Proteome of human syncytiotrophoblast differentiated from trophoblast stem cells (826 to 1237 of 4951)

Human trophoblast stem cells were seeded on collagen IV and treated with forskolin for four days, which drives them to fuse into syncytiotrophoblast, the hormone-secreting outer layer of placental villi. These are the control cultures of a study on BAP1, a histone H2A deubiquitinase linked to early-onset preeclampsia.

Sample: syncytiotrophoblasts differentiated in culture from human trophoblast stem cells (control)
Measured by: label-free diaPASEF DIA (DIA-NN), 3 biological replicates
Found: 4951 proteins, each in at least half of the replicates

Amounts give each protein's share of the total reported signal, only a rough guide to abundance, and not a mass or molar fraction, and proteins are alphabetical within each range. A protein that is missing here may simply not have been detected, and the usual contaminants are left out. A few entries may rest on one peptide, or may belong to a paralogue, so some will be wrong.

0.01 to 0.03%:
ABCG2 (Broad substrate specificity ATP-binding cassette transporter ABCG2) [Q9UNQ0]
ACADM (Medium-chain specific acyl-CoA dehydrogenase, mitochondrial) [P11310]
ACO2 (Aconitate hydratase, mitochondrial) [Q99798]
ACOT7 (Cytosolic acyl coenzyme A thioester hydrolase) [O00154]
ACOX1 (Peroxisomal acyl-coenzyme A oxidase 1) [Q15067]
AIMP1 (Aminoacyl tRNA synthase complex-interacting multifunctional protein 1) [Q12904]
ALDH1A1/ALDH2 (Aldehyde dehydrogenase 1A1) [P00352]
ALDH2 (Aldehyde dehydrogenase, mitochondrial) [P05091]
ALDH9A1 (4-trimethylaminobutyraldehyde dehydrogenase) [P49189]
ANXA7 (Annexin A7) [P20073]
AP1G1 (AP-1 complex subunit gamma-1) [O43747]
AP2A2/AP2A1 (AP-2 complex subunit alpha-2) [O94973]
AP3B1 (AP-3 complex subunit beta-1) [O00203]
APEH (Acylamino-acid-releasing enzyme) [P13798]
APEX1 (DNA repair nuclease/redox regulator APEX1) [P27695]
ARHGAP18 (Rho GTPase-activating protein 18) [Q8N392]
ARHGDIB (Rho GDP-dissociation inhibitor 2) [P52566]
ARL6IP1 (ADP-ribosylation factor-like protein 6-interacting protein 1) [Q15041]
ARPC1B (Actin-related protein 2/3 complex subunit 1B) [O15143]
ASS1 (Argininosuccinate synthase) [P00966]
ATAD3B/ATAD3A/ATAD3C (ATPase family AAA domain-containing protein 3B) [Q5T9A4]
ATP1B3 (Sodium/potassium-transporting ATPase subunit beta-3) [P54709]
ATP6V0D1 (V-type proton ATPase subunit d 1) [P61421]
ATP6V1B2 (V-type proton ATPase subunit B, brain isoform) [P21281]
ATP6V1G1 (V-type proton ATPase subunit G 1) [O75348]
ATXN2L (Ataxin-2-like protein) [Q8WWM7]
BANF1 (Barrier-to-autointegration factor) [O75531]
CAD (Multifunctional protein CAD) [P27708]
CAPG (Macrophage-capping protein) [P40121]
CAPN1 (Calpain-1 catalytic subunit) [P07384]
CAPN6 (Calpain-6) [Q9Y6Q1]
CAPNS1 (Calpain small subunit 1) [P04632]
CAPZA1 (F-actin-capping protein subunit alpha-1) [P52907]
CARHSP1 (Calcium-regulated heat-stable protein 1) [Q9Y2V2]
CCAR1 (Cell division cycle and apoptosis regulator protein 1) [Q8IX12]
CCDC6 (Coiled-coil domain-containing protein 6) [Q16204]
CCDC97 (Coiled-coil domain-containing protein 97) [Q96F63]
CCT6B (T-complex protein 1 subunit zeta-2) [Q92526]
CD46 (Membrane cofactor protein) [P15529]
CD55 (Complement decay-accelerating factor) [P08174]
CD9 (CD9 antigen) [P21926]
CDIPT (CDP-diacylglycerol--inositol 3-phosphatidyltransferase) [O14735]
CDK2 (Cyclin-dependent kinase 2) [P24941]
CDV3 (Protein CDV3 homolog) [Q9UKY7]
CELF1 (CUGBP Elav-like family member 1) [Q92879]
CHMP2A (Charged multivesicular body protein 2a) [O43633]
CHMP4B (Charged multivesicular body protein 4b) [Q9H444]
CHORDC1 (Cysteine and histidine-rich domain-containing protein 1) [Q9UHD1]
CHP1 (Calcineurin B homologous protein 1) [Q99653]
CIAPIN1 (Anamorsin) [Q6FI81]
CKAP4 (Cytoskeleton-associated protein 4) [Q07065]
CLDN6 (Claudin-6) [P56747]
CLIP1 (CAP-Gly domain-containing linker protein 1) [P30622]
CLTB (Clathrin light chain B) [P09497]
CNN3/CNN2 (Calponin-3) [Q15417]
CNPY2 (Protein canopy homolog 2) [Q9Y2B0]
COBLL1 (Cordon-bleu protein-like 1) [Q53SF7]
COLEC12 (Collectin-12) [Q5KU26]
COPG2/COPG1 (Coatomer subunit gamma-2) [Q9UBF2]
CORO1C (Coronin-1C) [Q9ULV4]
COX5A (Cytochrome c oxidase subunit 5A, mitochondrial) [P20674]
COX7C (Cytochrome c oxidase subunit 7C, mitochondrial) [P15954]
CRIP2 (Cysteine-rich protein 2) [P52943]
CRK (Adapter molecule crk) [P46108]
CRYZ (Quinone oxidoreductase) [Q08257]
CSDE1 (Cold shock domain-containing protein E1) [O75534]
CSF2RA (Granulocyte-macrophage colony-stimulating factor receptor subunit alpha) [P15509]
CSNK2A2 (Casein kinase II subunit alpha') [P19784]
CSNK2B (Casein kinase II subunit beta) [P67870]
CSRP1 (Cysteine and glycine-rich protein 1) [P21291]
CTSA (Lysosomal protective protein) [P10619]
CTSH (Pro-cathepsin H) [P09668]
CUL2 (Cullin-2) [Q13617]
CYP19A1 (Aromatase) [P11511]
DAG1 (Dystroglycan 1) [Q14118]
DAZAP1 (DAZ-associated protein 1) [Q96EP5]
DCTN2 (Dynactin subunit 2) [Q13561]
DDB1 (DNA damage-binding protein 1) [Q16531]
DDT/DDTL (D-dopachrome decarboxylase) [P30046]
DDX19A/DDX19B (ATP-dependent RNA helicase DDX19A) [Q9NUU7]
DDX46 (Probable ATP-dependent RNA helicase DDX46) [Q7L014]
DENR (Density-regulated protein) [O43583]
DERL1 (Derlin-1) [Q9BUN8]
DERL3/DERL2 (Derlin-3) [Q96Q80]
DIAPH1 (Protein diaphanous homolog 1) [O60610]
DLD (Dihydrolipoyl dehydrogenase, mitochondrial) [P09622]
DNAJA1 (DnaJ homolog subfamily A member 1) [P31689]
DNAJB1 (DnaJ homolog subfamily B member 1) [P25685]
DNAJB11 (DnaJ homolog subfamily B member 11) [Q9UBS4]
DNAJC8 (DnaJ homolog subfamily C member 8) [O75937]
DNM2/DNM1 (Dynamin-2) [P50570]
DPM1 (Dolichol-phosphate mannosyltransferase subunit 1) [O60762]
DPP4 (Dipeptidyl peptidase 4) [P27487]
DSG2 (Desmoglein-2) [Q14126]
DYNC1I2 (Cytoplasmic dynein 1 intermediate chain 2) [Q13409]
DYNC1LI2 (Cytoplasmic dynein 1 light intermediate chain 2) [O43237]
ECH1 (Delta(3,5)-Delta(2,4)-dienoyl-CoA isomerase, mitochondrial) [Q13011]
ECHS1 (Enoyl-CoA hydratase, mitochondrial) [P30084]
ECI1 (Enoyl-CoA delta isomerase 1, mitochondrial) [P42126]
EEF1E1 (Eukaryotic translation elongation factor 1 epsilon-1) [O43324]
EFHD2 (EF-hand domain-containing protein D2) [Q96C19]
EFTUD2 (116 kDa U5 small nuclear ribonucleoprotein component) [Q15029]
EGFR (Epidermal growth factor receptor) [P00533]
EHD4 (EH domain-containing protein 4) [Q9H223]
EIF2A (Eukaryotic translation initiation factor 2A) [Q9BY44]
EIF3M (Eukaryotic translation initiation factor 3 subunit M) [Q7L2H7]
EIF4A2 (Eukaryotic initiation factor 4A-II) [Q14240]
EIF5 (Eukaryotic translation initiation factor 5) [P55010]
ELAVL1 (ELAV-like protein 1) [Q15717]
ELOB (Elongin-B) [Q15370]
ELOC (Elongin-C) [Q15369]
EMC1 (ER membrane protein complex subunit 1) [Q8N766]
ENG (Endoglin) [P17813]
ENPEP (Glutamyl aminopeptidase) [Q07075]
EPB41L3 (Band 4.1-like protein 3) [Q9Y2J2]
EPCAM (Epithelial cell adhesion molecule) [P16422]
ERC1 (ELKS/Rab6-interacting/CAST family member 1) [Q8IUD2]
ERG28 (Ergosterol biosynthetic protein 28 homolog) [Q9UKR5]
ERGIC3 (Endoplasmic reticulum-Golgi intermediate compartment protein 3) [Q9Y282]
ERMP1 (Endoplasmic reticulum metallopeptidase 1) [Q7Z2K6]
ERO1A (ERO1-like protein alpha) [Q96HE7]
ETHE1 (Persulfide dioxygenase ETHE1, mitochondrial) [O95571]
FAM3C (Protein FAM3C) [Q92520]
FARSB (Phenylalanine--tRNA ligase beta subunit) [Q9NSD9]
FBL (rRNA 2'-O-methyltransferase fibrillarin) [P22087]
FBLN1 (Fibulin-1) [P23142]
FDFT1 (Squalene synthase) [P37268]
FLVCR2 (Choline/ethanolamine transporter FLVCR2) [Q9UPI3]
FUBP3 (Far upstream element-binding protein 3) [Q96I24]
GAN (Gigaxonin) [Q9H2C0]
GARS1 (Glycine--tRNA ligase) [P41250]
GCN1 (Stalled ribosome sensor GCN1) [Q92616]
GET3 (ATPase GET3) [O43681]
GET4 (Golgi to ER traffic protein 4 homolog) [Q7L5D6]
GLOD4 (Glyoxalase domain-containing protein 4) [Q9HC38]
GLRX3 (Glutaredoxin-3) [O76003]
GMPPA (Mannose-1-phosphate guanylyltransferase regulatory subunit alpha) [Q96IJ6]
GMPPB (Mannose-1-phosphate guanylyltransferase catalytic subunit beta) [Q9Y5P6]
GNA14/GNAZ/GNA11/… (Guanine nucleotide-binding protein subunit alpha-14) [O95837]
GNAI2/GNAI3/GNAI1 (Guanine nucleotide-binding protein G(i) subunit alpha-2) [P04899]
GNAS (Guanine nucleotide-binding protein G(s) subunit alpha isoforms short) [P63092]
GNE (Bifunctional UDP-N-acetylglucosamine 2-epimerase/N-acetylmannosamine kinase) [Q9Y223]
GORASP2 (Golgi reassembly-stacking protein 2) [Q9H8Y8]
GRB2 (Growth factor receptor-bound protein 2) [P62993]
GSPT1 (Eukaryotic peptide chain release factor GTP-binding subunit ERF3A) [P15170]
GSR (Glutathione reductase, mitochondrial) [P00390]
H2AZ1/H2AZ2 (Histone H2A.Z) [P0C0S5]
HACD3 (Very-long-chain (3R)-3-hydroxyacyl-CoA dehydratase 3) [Q9P035]
HARS1 (Histidine--tRNA ligase, cytoplasmic) [P12081]
HDAC2 (Histone deacetylase 2) [Q92769]
HEBP2 (Heme-binding protein 2) [Q9Y5Z4]
HNRNPCL1/HNRNPC/HNRNPCL2/… (Heterogeneous nuclear ribonucleoprotein C-like 1) [O60812]
HNRNPL (Heterogeneous nuclear ribonucleoprotein L) [P14866]
HSP90AB4P (Putative heat shock protein HSP 90-beta 4) [Q58FF6]
HSPB8 (Heat shock protein beta-8) [Q9UJY1]
IARS2 (Isoleucine--tRNA ligase, mitochondrial) [Q9NSE4]
IDH2 (Isocitrate dehydrogenase [NADP], mitochondrial) [P48735]
IGF2BP1 (Insulin-like growth factor 2 mRNA-binding protein 1) [Q9NZI8]
IMMT (MICOS complex subunit MIC60) [Q16891]
IMPA2 (Inositol monophosphatase 2) [O14732]
IPO5 (Importin-5) [O00410]
ISOC1 (Isochorismatase domain-containing protein 1) [Q96CN7]
IST1 (IST1 homolog) [P53990]
ITGA2 (Integrin alpha-2) [P17301]
ITGA6 (Integrin alpha-6) [P23229]
ITGB4 (Integrin beta-4) [P16144]
KHDRBS3/KHDRBS1/KHDRBS2 (KH domain-containing, RNA-binding, signal transduction-associated protein 3) [O75525]
KIF5B (Kinesin-1 heavy chain) [P33176]
KPNA2 (Importin subunit alpha-1) [P52292]
KYAT3 (Kynurenine--oxoglutarate transaminase 3) [Q6YP21]
LAMA1 (Laminin subunit alpha-1) [P25391]
LAMC1 (Laminin subunit gamma-1) [P11047]
LARS1 (Leucine--tRNA ligase, cytoplasmic) [Q9P2J5]
LASP1 (LIM and SH3 domain protein 1) [Q14847]
LCK/FYN/YES1/… (Tyrosine-protein kinase Lck) [P06239]
LGMN (Legumain) [Q99538]
LMAN1 (Protein ERGIC-53) [P49257]
LMNB2 (Lamin-B2) [Q03252]
LRPAP1 (Alpha-2-macroglobulin receptor-associated protein) [P30533]
LTA4H (Leukotriene A-4 hydrolase) [P09960]
LUC7L/LUC7L2 (Putative RNA-binding protein Luc7-like 1) [Q9NQ29]
LUC7L2 (Putative RNA-binding protein Luc7-like 2) [Q9Y383]
LYN (Tyrosine-protein kinase Lyn) [P07948]
LYPD3 (Ly6/PLAUR domain-containing protein 3) [O95274]
LYPLA2 (Acyl-protein thioesterase 2) [O95372]
M6PR (Cation-dependent mannose-6-phosphate receptor) [P20645]
MACF1 (Microtubule-actin cross-linking factor 1, isoforms 1/2/3/4/5) [Q9UPN3]
MAGEA1/MAGEA4/MAGEA8/… (Melanoma-associated antigen 1) [P43355]
MAGEA4 (Melanoma-associated antigen 4) [P43358]
MAGOH/MAGOHB (Protein mago nashi homolog) [P61326]
MAN1A2 (Mannosyl-oligosaccharide 1,2-alpha-mannosidase IB) [O60476]
MAN2A2/MAN2A1 (Alpha-mannosidase 2x) [P49641]
MAP2K2 (Dual specificity mitogen-activated protein kinase kinase 2) [P36507]
MAPK1 (Mitogen-activated protein kinase 1) [P28482]
MATR3 (Matrin-3) [P43243]
MCAM (Cell surface glycoprotein MUC18) [P43121]
MCM2 (DNA replication licensing factor MCM2) [P49736]
MESD (LRP chaperone MESD) [Q14696]
MGAT1 (Alpha-1,3-mannosyl-glycoprotein 2-beta-N-acetylglucosaminyltransferase) [P26572]
MLEC (Malectin) [Q14165]
MPDU1 (Mannose-P-dolichol utilization defect 1 protein) [O75352]
MPP1 (55 kDa erythrocyte membrane protein) [Q00013]
MRPS28 (Small ribosomal subunit protein bS1m) [Q9Y2Q9]
MT-ATP6 (ATP synthase F(0) complex subunit a) [P00846]
MTCH2 (Mitochondrial carrier homolog 2) [Q9Y6C9]
MTHFD1L (Monofunctional C1-tetrahydrofolate synthase, mitochondrial) [Q6UB35]
MYO1C (Unconventional myosin-Ic) [O00159]
NAA10/NAA11 (N-alpha-acetyltransferase 10) [P41227]
NAA15 (N-alpha-acetyltransferase 15, NatA auxiliary subunit) [Q9BXJ9]
NANS (N-acetylneuraminate-9-phosphate synthase) [Q9NR45]
NAP1L1/NAP1L4 (Nucleosome assembly protein 1-like 1) [P55209]
NAP1L4 (Nucleosome assembly protein 1-like 4) [Q99733]
NAPA (Alpha-soluble NSF attachment protein) [P54920]
NCSTN (Nicastrin) [Q92542]
NDUFA4 (Cytochrome c oxidase subunit NDUFA4) [O00483]
NFKB2 (Nuclear factor NF-kappa-B p100 subunit) [Q00653]
NIPSNAP1 (Protein NipSnap homolog 1) [Q9BPW8]
NMT1 (Glycylpeptide N-tetradecanoyltransferase 1) [P30419]
NRDC (Nardilysin) [O43847]
NSDHL (Sterol-4-alpha-carboxylate 3-dehydrogenase, decarboxylating) [Q15738]
NSFL1C (NSFL1 cofactor p47) [Q9UNZ2]
NT5C2 (Cytosolic purine 5'-nucleotidase) [P49902]
NUDT21 (Cleavage and polyadenylation specificity factor subunit 5) [O43809]
OAT (Ornithine aminotransferase, mitochondrial) [P04181]
OCIAD1 (OCIA domain-containing protein 1) [Q9NX40]
PABPC4 (Polyadenylate-binding protein 4) [Q13310]
PAK3/PAK1/PAK2 (Serine/threonine-protein kinase PAK 3) [O75914]
PDAP1 (28 kDa heat- and acid-stable phosphoprotein) [Q13442]
PDCD10 (Programmed cell death protein 10) [Q9BUL8]
PDCD6 (Programmed cell death protein 6) [O75340]
PDHA1 (Pyruvate dehydrogenase E1 component subunit alpha, somatic form, mitochondrial) [P08559]
PDLIM2 (PDZ and LIM domain protein 2) [Q96JY6]
PDLIM5 (PDZ and LIM domain protein 5) [Q96HC4]
PDXK (Pyridoxal kinase) [O00764]
PFAS (Phosphoribosylformylglycinamidine synthase) [O15067]
PFDN6 (Prefoldin subunit 6) [O15212]
PFKL/PFKP (ATP-dependent 6-phosphofructokinase, liver type) [P17858]
PGAM5 (Serine/threonine-protein phosphatase PGAM5, mitochondrial) [Q96HS1]
PGLS (6-phosphogluconolactonase) [O95336]
PGP (Glycerol-3-phosphate phosphatase) [A6NDG6]
PHLDA2 (Pleckstrin homology-like domain family A member 2) [Q53GA4]
PITPNB/PITPNA (Phosphatidylinositol transfer protein beta isoform) [P48739]
PLAA (Phospholipase A-2-activating protein) [Q9Y263]
PLCH1 (1-phosphatidylinositol 4,5-bisphosphate phosphodiesterase eta-1) [Q4KWH8]
PLIN2 (Perilipin-2) [Q99541]
PLIN3 (Perilipin-3) [O60664]
PLOD1 (Procollagen-lysine,2-oxoglutarate 5-dioxygenase 1) [Q02809]
PMM2 (Phosphomannomutase 2) [O15305]
PNP (Purine nucleoside phosphorylase) [P00491]
PPIL1 (Peptidyl-prolyl cis-trans isomerase-like 1) [Q9Y3C6]
PPP2R2A/PPP2R2C (Serine/threonine-protein phosphatase 2A 55 kDa regulatory subunit B alpha isoform) [P63151]
PREB (Guanine nucleotide-exchange factor SEC12) [Q9HCU5]
PRMT1/PRMT8 (Protein arginine N-methyltransferase 1) [Q99873]
PRMT5 (Protein arginine N-methyltransferase 5) [O14744]
PRPF19 (Pre-mRNA-processing factor 19) [Q9UMS4]
PSIP1/HDGF/HDGFL2/… (PC4 and SFRS1-interacting protein) [O75475]
PSMB3 (Proteasome subunit beta type-3) [P49720]
PSMD12 (26S proteasome non-ATPase regulatory subunit 12) [O00232]
PSMD4 (26S proteasome non-ATPase regulatory subunit 4) [P55036]
PSMD6 (26S proteasome non-ATPase regulatory subunit 6) [Q15008]
PSME3 (Proteasome activator complex subunit 3) [P61289]
PSPC1 (Paraspeckle component 1) [Q8WXF1]
PTDSS2 (Phosphatidylserine synthase 2) [Q9BVG9]
PTGR1 (Prostaglandin reductase 1) [Q14914]
PTPRF (Receptor-type tyrosine-protein phosphatase F) [P10586]
PUF60 (Poly(U)-binding-splicing factor PUF60) [Q9UHX1]
PYGL/PYGB/PYGM (Glycogen phosphorylase, liver form) [P06737]
RAB11B (Ras-related protein Rab-11B) [Q15907]
RAB14 (Ras-related protein Rab-14) [P61106]
RAB1B (Ras-related protein Rab-1B) [Q9H0U4]
RAB31/RAB22A (Ras-related protein Rab-31) [Q13636]
RAB5B (Ras-related protein Rab-5B) [P61020]
RAB5C (Ras-related protein Rab-5C) [P51148]
RAB8A (Ras-related protein Rab-8A) [P61006]
RAC3/RAC1 (Ras-related C3 botulinum toxin substrate 3) [P60763]
RAP2A/RAP2B/RAP2C (Ras-related protein Rap-2a) [P10114]
RASA1 (Ras GTPase-activating protein 1) [P20936]
RBM39 (RNA-binding protein 39) [Q14498]
RBX1 (E3 ubiquitin-protein ligase RBX1) [P62877]
REXO2 (Oligoribonuclease, mitochondrial) [Q9Y3B8]
RNPS1 (RNA-binding protein with serine-rich domain 1) [Q15287]
RP2 (Protein XRP2) [O75695]
RPL39/RPL39P5 (Large ribosomal subunit protein eL39) [P62891]
RPS24 (Small ribosomal subunit protein eS24) [P62847]
RPS27A (Ubiquitin-ribosomal protein eS31 fusion protein) [P62979]
RRAS/RRAS2 (Ras-related protein R-Ras) [P10301]
RSL1D1 (Ribosomal L1 domain-containing protein 1) [O76021]
RTRAF (RNA transcription, translation and transport factor protein) [Q9Y224]
RUVBL1 (RuvB-like 1) [Q9Y265]
RUVBL2 (RuvB-like 2) [Q9Y230]
S100A10 (Protein S100-A10) [P60903]
S100A4 (Protein S100-A4) [P26447]
SAE1 (SUMO-activating enzyme subunit 1) [Q9UBE0]
SARNP (SAP domain-containing ribonucleoprotein) [P82979]
SBDS (Ribosome maturation protein SBDS) [Q9Y3A5]
SCARB2 (Lysosome membrane protein 2) [Q14108]
SDF2L1 (Stromal cell-derived factor 2-like protein 1) [Q9HCN8]
SEC13 (Protein SEC13 homolog) [P55735]
SEC23A/SEC23B (Protein transport protein Sec23A) [Q15436]
SEC24C (Protein transport protein Sec24C) [P53992]
SEC62 (Translocation protein SEC62) [Q99442]
SEC63 (Translocation protein SEC63 homolog) [Q9UGP8]
SELENOT (Thioredoxin reductase-like selenoprotein T) [P62341]
SEPTIN7/SEPTIN14 (Septin-7) [Q16181]
SEPTIN9 (Septin-9) [Q9UHD8]
SF1 (Splicing factor 1) [Q15637]
SF3A1 (Splicing factor 3A subunit 1) [Q15459]
SF3A2 (Splicing factor 3A subunit 2) [Q15428]
SF3B1 (Splicing factor 3B subunit 1) [O75533]
SF3B2 (Splicing factor 3B subunit 2) [Q13435]
SF3B3 (Splicing factor 3B subunit 3) [Q15393]
SGTA (Small glutamine-rich tetratricopeptide repeat-containing protein alpha) [O43765]
SH3GL1/SH3GL2 (Endophilin-A2) [Q99961]
SH3GLB1 (Endophilin-B1) [Q9Y371]
SH3GLB2 (Endophilin-B2) [Q9NR46]
SHPRH (E3 ubiquitin-protein ligase SHPRH) [Q149N8]
SHTN1 (Shootin-1) [A0MZ66]
SLC16A1 (Monocarboxylate transporter 1) [P53985]
SLC16A3 (Monocarboxylate transporter 4) [O15427]
SLC25A11 (Mitochondrial 2-oxoglutarate/malate carrier protein) [Q02978]
SLC25A6 (ADP/ATP translocase 3) [P12236]
SLC27A2 (Long-chain fatty acid transport protein 2) [O14975]
SLC38A3 (Sodium-coupled neutral amino acid transporter 3) [Q99624]
SLC7A1 (High affinity cationic amino acid transporter 1) [P30825]
SLC7A2 (Cationic amino acid transporter 2) [P52569]
SNAP91/PICALM (Clathrin coat assembly protein AP180) [O60641]
SNRNP200 (U5 small nuclear ribonucleoprotein 200 kDa helicase) [O75643]
SNRPA (U1 small nuclear ribonucleoprotein A) [P09012]
SNRPA1 (U2 small nuclear ribonucleoprotein A') [P09661]
SNRPB2/SNRPA (U2 small nuclear ribonucleoprotein B'') [P08579]
SNU13 (NHP2-like protein 1) [P55769]
SNX27 (Sorting nexin-27) [Q96L92]
SNX3 (Sorting nexin-3) [O60493]
SNX5 (Sorting nexin-5) [Q9Y5X3]
SNX6 (Sorting nexin-6) [Q9UNH7]
SPCS1 (Signal peptidase complex subunit 1) [Q9Y6A9]
SPNS1 (Protein spinster homolog 1) [Q9H2V7]
SPTAN1 (Spectrin alpha chain, non-erythrocytic 1) [Q13813]
SRI (Sorcin) [P30626]
SRP68 (Signal recognition particle subunit SRP68) [Q9UHB9]
SRPRA (Signal recognition particle receptor subunit alpha) [P08240]
SRRT (Serrate RNA effector molecule homolog) [Q9BXP5]
SRSF6 (Serine/arginine-rich splicing factor 6) [Q13247]
SSR3 (Translocon-associated protein subunit gamma) [Q9UNL2]
ST3GAL4 (CMP-N-acetylneuraminate-beta-galactosamide-alpha-2,3-sialyltransferase 4) [Q11206]
STK10 (Serine/threonine-protein kinase 10) [O94804]
STK3 (Serine/threonine-protein kinase 3) [Q13188]
STMN1/STMN2 (Stathmin) [P16949]
STOML2 (Stomatin-like protein 2, mitochondrial) [Q9UJZ1]
SUMO1P1/SUMO1 (Small ubiquitin-related modifier 5) [G2XKQ0]
SWAP70 (Switch-associated protein 70) [Q9UH65]
SYPL1 (Synaptophysin-like protein 1) [Q16563]
SYVN1 (E3 ubiquitin-protein ligase synoviolin) [Q86TM6]
TACC2 (Transforming acidic coiled-coil-containing protein 2) [O95359]
TARDBP (TAR DNA-binding protein 43) [Q13148]
TARS3/TARS1 (Threonine--tRNA ligase 2, cytoplasmic) [A2RTX5]
TCERG1 (Transcription elongation regulator 1) [O14776]
TENM3 (Teneurin-3) [Q9P273]
TES (Testin) [Q9UGI8]
TFAM (Transcription factor A, mitochondrial) [Q00059]
THEM6 (Protein THEM6) [Q8WUY1]
THOP1 (Thimet oligopeptidase) [P52888]
THRAP3 (Thyroid hormone receptor-associated protein 3) [Q9Y2W1]
THUMPD1 (THUMP domain-containing protein 1) [Q9NXG2]
TIMM13 (Mitochondrial import inner membrane translocase subunit Tim13) [Q9Y5L4]
TLN1 (Talin-1) [Q9Y490]
TM9SF4 (Transmembrane 9 superfamily member 4) [Q92544]
TMED2 (Transmembrane emp24 domain-containing protein 2) [Q15363]
TMED4 (Transmembrane emp24 domain-containing protein 4) [Q7Z7H5]
TMED7 (Transmembrane emp24 domain-containing protein 7) [Q9Y3B3]
TMEM109 (Voltage-gated monoatomic cation channel TMEM109) [Q9BVC6]
TMEM43 (Transmembrane protein 43) [Q9BTV4]
TMEM70 (Transmembrane protein 70, mitochondrial) [Q9BUB7]
TMX2 (Thioredoxin-related transmembrane protein 2) [Q9Y320]
TNPO2/TNPO1 (Transportin-2) [O14787]
TOM1 (Target of Myb1 membrane trafficking protein) [O60784]
TOMM40 (Mitochondrial import receptor subunit TOM40 homolog) [O96008]
TPP2 (Tripeptidyl-peptidase 2) [P29144]
TRAM1 (Translocating chain-associated membrane protein 1) [Q15629]
TRAPPC3 (Trafficking protein particle complex subunit 3) [O43617]
TRPV2 (Transient receptor potential cation channel subfamily V member 2) [Q9Y5S1]
TUBB2B (Tubulin beta-2B chain) [Q9BVA1]
TUSC3 (Dolichyl-diphosphooligosaccharide--protein glycosyltransferase subunit TUSC3) [Q13454]
TWF1 (Twinfilin-1) [Q12792]
TXNL1 (Thioredoxin-like protein 1) [O43396]
U2AF2 (Splicing factor U2AF 65 kDa subunit) [P26368]
UBA2 (SUMO-activating enzyme subunit 2) [Q9UBT2]
UBE2K (Ubiquitin-conjugating enzyme E2 K) [P61086]
UFD1 (Ubiquitin recognition factor in ER-associated degradation protein 1) [Q92890]
UGDH (UDP-glucose 6-dehydrogenase) [O60701]
UGGT1 (UDP-glucose:glycoprotein glucosyltransferase 1) [Q9NYU2]
UGGT2/UGGT1 (UDP-glucose:glycoprotein glucosyltransferase 2) [Q9NYU1]
UPF1 (Regulator of nonsense transcripts 1) [Q92900]
UPP1 (Uridine phosphorylase 1) [Q16831]
UQCRC2 (Cytochrome b-c1 complex subunit 2, mitochondrial) [P22695]
UQCRQ (Cytochrome b-c1 complex subunit 8) [O14949]
VAMP8 (Vesicle-associated membrane protein 8) [Q9BV40]
VAPB/VAPA (Vesicle-associated membrane protein-associated protein B/C) [O95292]
VASP (Vasodilator-stimulated phosphoprotein) [P50552]
VMP1 (Vacuole membrane protein 1) [Q96GC9]
VPS29 (Vacuolar protein sorting-associated protein 29) [Q9UBQ0]
VPS4B/FIGNL1/VPS4A (Vacuolar protein sorting-associated protein 4B) [O75351]
VTA1 (Vacuolar protein sorting-associated protein VTA1 homolog) [Q9NP79]
WDR77 (Methylosome protein WDR77) [Q9BQA1]
WDR81 (WD repeat-containing protein 81) [Q562E7]
WFS1 (Wolframin) [O76024]
WLS (Protein wntless homolog) [Q5T9L3]
YES1 (Tyrosine-protein kinase Yes) [P07947]
ZFPL1 (Zinc finger protein-like 1) [O95159]
ZNF207 (BUB3-interacting and GLEBS motif-containing protein ZNF207) [O43670]
ZNRD2 (Protein ZNRD2) [O60232]
ZYX (Zyxin) [Q15942]